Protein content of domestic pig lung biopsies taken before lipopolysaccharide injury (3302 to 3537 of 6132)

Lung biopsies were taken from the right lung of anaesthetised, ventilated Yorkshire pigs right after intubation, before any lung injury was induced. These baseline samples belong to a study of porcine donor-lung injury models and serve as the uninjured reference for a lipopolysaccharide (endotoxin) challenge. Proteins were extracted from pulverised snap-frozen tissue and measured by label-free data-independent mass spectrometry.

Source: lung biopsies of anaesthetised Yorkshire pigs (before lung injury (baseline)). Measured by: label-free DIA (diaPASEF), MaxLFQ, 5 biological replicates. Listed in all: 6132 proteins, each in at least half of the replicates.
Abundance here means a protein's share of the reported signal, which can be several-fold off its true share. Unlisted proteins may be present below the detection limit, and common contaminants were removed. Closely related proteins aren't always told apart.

Symbol	Protein id	Description	Abundance (ppm)
PLCB2	A0A287BSY0	1-phosphatidylinositol 4,5-bisphosphate phosphodiesterase	33
CD55	A0A287B6Q2	Sushi domain-containing protein	33
MMUT	Q8MI68	Methylmalonyl-CoA mutase, mitochondrial	32
GGTA1	P50127	N-acetyllactosaminide alpha-1,3-galactosyltransferase	32
PDK3	A0A287AHT1	Protein-serine/threonine kinase	32
RNMT	A0A5G2QJ86	mRNA cap guanine-N7 methyltransferase	32
NAA25	A0A286ZT74	N-alpha-acetyltransferase 25, NatB auxiliary subunit	32
GOLIM4	A0A287AW54	Golgi integral membrane protein 4	32
PDK1	A0A5G2QQ85	Protein-serine/threonine kinase	32
MME	A0A8W4FP09	Neprilysin	32
TNPO3	A0A287BR50	Transportin 3	32
GGA2	A0A5G2QBR5	Golgi associated, gamma adaptin ear containing, ARF binding protein 2	32
RECQL	A0A287BGJ9	ATP-dependent DNA helicase	32
DTD1	F1SBH1	D-aminoacyl-tRNA deacylase	32
LOC100621260	I3LMQ4	START domain-containing protein	32
NUMB	A0A287A1C6	Protein numb homolog	32
CNOT3	A0A287AE28	CCR4-NOT transcription complex subunit 3	32
PPAN	F1S3I2	Peter pan homolog	32
ELMO2	A0A286ZKS3	Engulfment and cell motility 2	32
DOCK6	A0A287B6K8	Dedicator of cytokinesis 6	32
HYI	F1S325	Putative hydroxypyruvate isomerase	32
NEDD4	A0A287BIE4	HECT-type E3 ubiquitin transferase	32
CHCHD2	F1RIU9	Coiled-coil-helix-coiled-coil-helix domain containing 2	32
TRAPPC2	F1SRI0	Trafficking protein particle complex subunit 2	32
PHF11	F1RK19	PHD finger protein 11	32
EIF4G3	A0A287AF76	Eukaryotic translation initiation factor 4 gamma 3	32
TMEM231	F1S455	Transmembrane protein 231	32
STAM2	F1SHW8	Signal transducing adaptor molecule 2	32
RALGAPA2	A0A287BN99	Ral GTPase activating protein catalytic subunit alpha 2	32
RIMOC1	A0A287A4F4	RAB7A interacting MON1-CCZ1 complex subunit 1	32
PACSIN3	A0A287ATC5	Protein kinase C and casein kinase substrate in neurons 3	32
GBP2	A0A5G2R8R1	GB1/RHD3-type G domain-containing protein	32
SKIC2	F1RQW4	Ski2 like RNA helicase	32
A0A8W4FIZ4	A0A8W4FIZ4	Envelope glycoprotein	32
HAT1	F1S084	Histone acetyltransferase type B catalytic subunit	32
SELENOW	Q95KL4	Selenoprotein W	32
SLA-6	F1RTG6	Ig-like domain-containing protein	32
CHERP	A0A287AC15	Calcium homeostasis endoplasmic reticulum protein	32
SHTN1	F1S4S1	Shootin-1	32
CRBN	A0A287BAH3	Protein cereblon	32
DHRS7B	A0A287A1V9	Dehydrogenase/reductase 7B	32
PDGFRB	F1RL75	Platelet-derived growth factor receptor beta	32
ADGRA2	F1RX85	Adhesion G protein-coupled receptor A2	32
KDM1A	F1STX7	Lysine-specific histone demethylase	32
SBSPON	A0A480WBM1	Somatomedin B and thrombospondin type 1 domain containing	32
NFKB2	K9IW82	Nuclear factor NF-kappa-B p100 subunit isoform X1	32
SEPTIN5	A0A287A666	Septin	32
SYNJ2BP	A0A5G2RJY2	Synaptojanin 2 binding protein	32
UNC13D	F1RVY9	Unc-13 homolog D	31
GBF1	A0A8W4FPV1	Golgi brefeldin A resistant guanine nucleotide exchange factor 1	31
VCAM1	F1S567	Vascular cell adhesion molecule 1	31
RAPH1	F1SHE5	Ras association (RalGDS/AF-6) and pleckstrin homology domains 1	31
THUMPD2	A0A5G2R4I0	THUMP domain containing 2	31
CLCC1	F1S5Y7	Chloride channel CLIC-like protein 1	31
RAB9A	F1SRI1	RAB9A, member RAS onco family	31
SASH3	A0A480KK25	SAM and SH3 domain containing 3	31
SEC16A	A0A286ZV83	Protein transport protein sec16	31
YY1	K9IVK7	YY1 transcription factor	31
RABEP1	A0A287A3T3	Rabaptin, RAB GTPase binding effector protein 1	31
MAP3K3	A0A287AGW3	Mitogen-activated protein kinase kinase kinase 3	31
PCTP	A0A5G2RBQ5	START domain-containing protein	31
MICAL3	A0A287B5Y3	F-actin monooxygenase	31
LOC100514282	A0A286ZJ89	PrdX deacylase domain-containing protein 1	31
HYAL2	A0A5K1TZ96	Hyaluronidase	31
ECHDC2	A0A5G2QHP3	Enoyl-CoA hydratase domain containing 2	31
PRRC2C	A0A286ZS85	Proline rich coiled-coil 2C	31
CEP192	I3LR40	Centrosomal protein 192	31
FCHO2	A0A287ANV0	F-BAR domain only protein 2	31
NF1	A0A8W4FFJ0	Neurofibromin 1	31
EMC2	A0A5G2QW85	ER membrane protein complex subunit 2	31
PIEZO1	A0A8W4FNE1	Piezo-type mechanosensitive ion channel component	31
RPP25L	F1SEB9	Ribonuclease P protein subunit p25-like protein	31
LOC102166523	A0A8W4FP04	RWD domain-containing protein	31
ARL6	A0A480QCD1	ADP-ribosylation factor-like protein 6	31
MMS19	F1S8Y2	MMS19 nucleotide excision repair protein	31
PDXDC1	A0A287ARZ5	Pyridoxal dependent decarboxylase domain containing 1	31
STRN3	A0A287AYZ0	Striatin 3	31
ARHGAP31	A0A287ART1	Rho GTPase activating protein 31	31
SH3BP1	A0A8W4FNZ4	SH3 domain binding protein 1	31
CLDND1	F1SK93	Claudin domain containing 1	31
PPP1R18	Q767M0	Phostensin	31
RABL3	A0A287BTI7	RAB, member of RAS onco family like 3	31
FLCN	A0A286ZM16	Folliculin	31
GOLPH3	M3V855	Golgi phosphoprotein 3	31
BOD1L1	A0A286ZIL6	Biorientation of chromosomes in cell division 1 like 1	31
CRYM	A0A5G2R560	Ketimine reductase mu-crystallin	31
MCM5	A0A5G2QHF3	DNA replication licensing factor MCM5	31
SRA1	A0A8W4F9K1	Steroid receptor RNA activator 1	31
PCID2	A0A480KLG8	PCI domain-containing protein 2	31
TUBGCP3	F1RN46	Gamma-tubulin complex component	31
ACCS	F1SHI0	1-aminocyclopropane-1-carboxylate synthase homolog (inactive)	31
FOXK1	F1RI50	Forkhead box K1	31
MFF	A0A5G2QHE9	Mitochondrial fission factor	31
RAB8B	A0A287AXQ6	RAB8B, member RAS onco family	31
STK38	F1RY93	Serine/threonine kinase 38	31
VTI1B	F1SA25	Vesicle transport through interaction with t-SNAREs 1B	31
NMI	I3LKY5	N-myc and STAT interactor	31
GABARAPL2	A0A5G2QTL2	GABA type A receptor associated protein like 2	31
PKP3	I3LFN8	Plakophilin 3	31
MARCO	A0A5K1V0D2	Macrophage receptor with collagenous structure	31
PEX14	A0A286ZLS4	Peroxisomal membrane protein PEX14	31
AIMP2	F1RFM7	Aminoacyl tRNA synthase complex-interacting multifunctional protein 2	31
RAB4A	A0A286ZXD1	Ras-related protein Rab-4	31
ATL2	A0A287AWD2	Atlastin GTPase 2	31
LLGL1	A0A287A6Z8	LLGL scribble cell polarity complex component 1	31
SUMF2	F1RIU4	Sulfatase modifying factor 2	31
POLDIP3	A0A480TN22	DNA polymerase delta interacting protein 3	31
ZC3H11A	F1S6B2	Zinc finger CCCH domain-containing protein 11A isoform X1	30
PIK3C3	Q5D891	Phosphatidylinositol 3-kinase catalytic subunit type 3	30
AUH	F1RN10	AU RNA binding methylglutaconyl-CoA hydratase	30
VPS52	A0A287BQH1	Vacuolar protein sorting-associated protein 52 homolog	30
COQ6	F1S3H4	Ubiquinone biosynthesis monooxygenase COQ6, mitochondrial	30
ITM2B	Q52N47	Integral membrane protein 2B	30
A0A480RQR3	A0A480RQR3	arylamine N-acetyltransferase	30
LRRFIP2	A0A287BC27	Leucine-rich repeat flightless-interacting protein 2	30
GPAA1	F1RSN2	Glycosylphosphatidylinositol anchor attachment 1	30
UBXN4	F1S0D8	UBX domain protein 4	30
STX18	A0A287BIE1	Syntaxin-18	30
REM1	A0A5G2QZ23	GTP-binding protein	30
BRI3BP	A0A287ATJ5	BRI3 binding protein	30
CTDNEP1	F1SFU2	CTD nuclear envelope phosphatase 1	30
WDR26	F1S8S6	WD repeat domain 26	30
BAG2	A0A287AV76	BAG cochaperone 2	30
IFI44L	A0A287AIB9	Interferon induced protein 44 like	30
GGT5	F1RLR8	Gamma-glutamyltransferase 5	30
IGFBP7	F1RVH7	Insulin like growth factor binding protein 7	30
BTK	I3LN58	Tyrosine-protein kinase	30
NR3C1	A0A287B660	Glucocorticoid receptor	30
HS1BP3	A0A8W4F7B2	HCLS1 binding protein 3	30
STING1	B8XX90	Stimulator of interferon genes protein	30
DIP2B	A0A5G2Q7V8	Disco interacting B	30
A0A287ANX9	A0A287ANX9	Ig-like domain-containing protein	30
MTX2	Q2L969	Metaxin-2	30
HMCN1	A0A287BDY5	Hemicentin-1	30
SEC24A	A0A287AWH7	SEC24 homolog A, COPII coat complex component	30
SYK	A0A480EJV8	Tyrosine-protein kinase	30
PBRM1	A0A287B3H8	Polybromo 1	30
HECTD1	F1SHF6	E3 ubiquitin-protein ligase	30
C4BPB	A0A287AL92	Complement component 4 binding protein beta	30
UBAC1	A0A286ZMV3	UBA domain containing 1	30
BTD	A0A286ZTX3	Biotinidase	30
NUDT14	Q865Y9	Nudix hydrolase 14	30
SCLY	A0A5G2RGN2	Selenocysteine lyase	30
EMC4	A0A286ZIA2	ER membrane protein complex subunit 4	30
ZFR	I3L598	Zinc finger RNA binding protein	30
ZNFX1	I3L5Z9	Zinc finger NFX1-type containing 1	30
ANKRD17	A0A286ZNN8	Ankyrin repeat domain 17	30
CADM2	A0A5G2QAH4	Cell adhesion molecule 2	30
MRAS	A0A5G2QJB5	Muscle RAS onco homolog	30
PCYT2	A0A287AL59	ethanolamine-phosphate cytidylyltransferase	30
GRWD1	F1RL85	Glutamate rich WD repeat containing 1	30
PNPLA6	A0A286ZW95	Patatin like phospholipase domain containing 6	30
AGPAT3	A0A287A835	1-acylglycerol-3-phosphate O-acyltransferase 3	30
PALS1	F1SA41	Protein PALS1	30
TAF15	A0A5G2RGR9	TATA-box binding protein associated factor 15	30
LOC100522887	F1SV36	Caspase-4	30
PALS2	A0A287A2S2	MAGUK p55 subfamily member 6 isoform X1	30
TP53BP1	A0A286ZZU1	Tumor protein p53 binding protein 1	30
ATP6V1H	Q9TVC1	V-type proton ATPase subunit H	30
NUBP1	A0A5G2RCL1	Cytosolic Fe-S cluster assembly factor NUBP1	30
AACS	A0A5G2QUK6	Acetoacetyl-CoA synthetase	30
SRGAP2	A0A287B3E0	SLIT-ROBO Rho GTPase activating protein 2	30
DRG2	A0A5G2RDZ5	Developmentally regulated GTP binding protein 2	30
NUP153	A0A481AFG9	Nuclear pore complex protein Nup153 isoform X1	30
RFC5	A0A287AHU3	Replication factor C subunit 5	30
MAGED1	Q6ITT4	Melanoma-associated antigen D1	30
RPF2	A0A5G2R6C9	Ribosome production factor 2 homolog	30
GOLGB1	F1SQ16	Golgin B1	30
FYN	A1Y2K1	Tyrosine-protein kinase Fyn	30
MOB3A	F1S8I4	MOB kinase activator 3A	30
PEX11B	A0A5G2RDS9	Peroxisomal biogenesis factor 11 beta	30
MSH6	I3LUG7	DNA mismatch repair protein	30
PUM1	A0A287BHU5	Pumilio RNA binding family member 1	30
LRCH1	F1RK06	Leucine rich repeats and calponin homology domain containing 1	30
STAG1	A0A5G2R592	Cohesin subunit SA	29
SH3PXD2B	A0A5G2QR03	SH3 and PX domains 2B	29
BABAM1	A0A286ZQV9	BRISC and BRCA1-A complex member 1	29
METTL1	A0A8W4FDJ8	tRNA (guanine-N(7)-)-methyltransferase	29
PLCG1	F1SDV6	1-phosphatidylinositol 4,5-bisphosphate phosphodiesterase gamma	29
C9H11orf54	F1STK8	Chromosome 9 C11orf54 homolog	29
SORL1	A0A287BQA7	Sortilin-related receptor	29
ITPR1	A0A5G2RCE3	Inositol 1,4,5-trisphosphate receptor	29
PROCR	A0A5G2QDE0	Protein C receptor	29
ELAC2	A0A5G2R074	Zinc phosphodiesterase ELAC protein 2	29
LCLAT1	A0A287A6R9	Lysocardiolipin acyltransferase 1	29
SCAMP1	O77735	Secretory carrier-associated membrane protein 1	29
IK	A0A287AEW1	IK cytokine	29
RAD50	A0A287BNG5	RAD50 double strand break repair protein	29
RPL7L1	A5GFQ0	Large ribosomal subunit protein uL30	29
EIF3K	A0A5G2RL15	Eukaryotic translation initiation factor 3 subunit K	29
RBM5	A0A286ZJY1	RNA binding motif protein 5	29
AARSD1	A0A287BF30	Alanyl-tRNA editing protein Aarsd1	29
WDR81	M3VHA7	WD repeat domain 81	29
IYD	A0A287BQ51	Iodotyrosine deiodinase 1	29
ATP8A1	A0A5G2RAC3	Phospholipid-transporting ATPase	29
CHMP6	F1RZY6	Charged multivesicular body protein 6	29
SLC10A3	A0A287A2J4	Ubiquitin-like protein 4A	29
RALGAPA1	A0A5G2QAH7	Ral GTPase activating protein catalytic subunit alpha 1	29
SAR1B	Q5PYH3	Small COPII coat GTPase SAR1B	29
GMIP	A0A8W4FMP1	GEM interacting protein	29
NDUFAB1	A0A287AAR5	Acyl carrier protein	29
LSM7	A0A5G2RF09	U6 snRNA-associated Sm-like protein LSm7	29
CBX5	F2Z5T3	Chromobox 5	29
ATE1	A0A287BP37	Arginyl-tRNA--protein transferase 1	29
PHAF1	A0A287B1V3	Phagosome assembly factor 1	29
UBE2Q1	F1RGM7	Ubiquitin conjugating enzyme E2 Q1	29
SULT1E1	A0A286ZW98	Sulfotransferase	29
DCUN1D2	A0A286ZYM7	DCN1-like protein	29
SIN3A	F1SJ69	Paired amphipathic helix protein Sin3a	29
NT5C	I3LQS2	5', 3'-nucleotidase, cytosolic	29
TBC1D5	A0A5G2QJK6	TBC1 domain family member 5	29
SLC12A4	O18887	K-Cl cotransporter	29
PPP3CB	K7GMY6	Serine/threonine-protein phosphatase	29
ITFG1	A0A287A704	Integrin alpha FG-GAP repeat containing 1	29
HINT3	F1S2W6	Histidine triad nucleotide binding protein 3	29
ZW10	F1SM67	Centromere/kinetochore protein zw10 homolog	29
UBR7	F1SD54	Ubiquitin protein ligase E3 component n-recognin 7	29
IPO4	A0A5G2R394	Importin 4	29
VMP1	F1S226	Vacuole membrane protein 1	29
ACSS3	A0A287B4R8	propionate--CoA ligase	29
THOC1	A0A5G2QTL4	THO complex 1	29
DHRS1	A0A287A326	Dehydrogenase/reductase 1	29
CFAP52	F1SS88	Cilia- and flagella-associated protein 52	29
RPS6KA4	A0A480KP66	Ribosomal protein S6 kinase	29
DMD	Q5GN48	Dystrophin	29
LRRC1	F1RZV9	Leucine rich repeat containing 1	29
A0A8W4FN20	A0A8W4FN20		29
TNPO2	F1SEX5	Transportin 2	29
FAM151B	I3LUI5	Family with sequence similarity 151 member B	29
PARP9	A0A287B544	Poly(ADP-ribose) polymerase family member 9	29
A0A8W4FEZ7	A0A8W4FEZ7	GBD/FH3 domain-containing protein	29
FBXO22	A0A287BQ70	F-box only protein 22 isoform a	28
FAF1	K9IVC9	FAS-associated factor 1	28
MVD	A0A287AB49	Diphosphomevalonate decarboxylase	28
NUP43	A0A287BM32	Nucleoporin 43	28
FAM98A	F1S408	Family with sequence similarity 98 member A	28